NAIF1, Nuclear apoptosis-inducing factor 1, Homo sapiens

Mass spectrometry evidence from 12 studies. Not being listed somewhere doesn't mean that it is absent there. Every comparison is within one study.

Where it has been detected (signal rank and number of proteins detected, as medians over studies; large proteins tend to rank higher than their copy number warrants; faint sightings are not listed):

• NCI-H660 cells — rank 4300 of 9500 (1 study)
• HCT116 cells — rank 4300 of 7400 (1 study)
• SW620 cells — rank 5100 of 7900 (1 study)
• SW480 cells — rank 5200 of 7900 (1 study)

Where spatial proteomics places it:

• nucleus — NCI-H2009 cells, HEK293 cells
• nucleus, including speckles — HCC827 cells
• nucleus, including nucleolus — HCC827 cells

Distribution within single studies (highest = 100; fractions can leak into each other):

• MCF7 cells 100, HCC1143 cells 76, SUM149PT cells 75, HCC1419 cells 74, down to BT-20 cells 43
• COG-LL-394h cells 100, COG-LL-355h cells 69, MOLT-14 cells 63, A3 cells 58, down to MN-60 cells 28

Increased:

• human HEK293T cells | chronic heat stress 39 °C for 1 day vs 37 °C, wild type | 2.3× (n=3)
• human HEK293T cells | chronic heat stress 39 °C for 1 day vs 37 °C, Hsp90α knockout | 2.2× (n=3)
• human HEK293T cells | chronic heat stress 39 °C for 4 days vs 37 °C, Hsp90α knockout | 2.3× (n=3)
• human HEK293T cells | chronic heat stress 39 °C for 4 days vs 37 °C, Hsp90β knockout | 1.9× (n=3)
• human HMC3 microglial cells | Torin2 (24 h) vs DMSO | 2.8× (n=3)
• human LX2 hepatic stellate cells | 25% cell-free amniotic fluid vs none, both with TGFb | 2.6× (n=3)

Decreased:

• primary B cells isolated from human peripheral blood and cultured | EBV infection (2 days) vs uninfected | 1.8× (n=3)
• primary B cells isolated from human peripheral blood and cultured | EBV infection (4 days) vs uninfected | 3.1× (n=3)
• primary B cells isolated from human peripheral blood and cultured | EBV infection (7 days) vs uninfected | 3× (n=3)
• primary B cells isolated from human peripheral blood and cultured | EBV infection (14 days) vs uninfected | 3× (n=3)
• primary B cells isolated from human peripheral blood and cultured | EBV infection (28 days) vs uninfected | 2.8× (n=3)

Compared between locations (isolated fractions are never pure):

• Homo sapiens CD4+ T cells | nucleus vs cytosol, resting cells | 20× higher (n=3)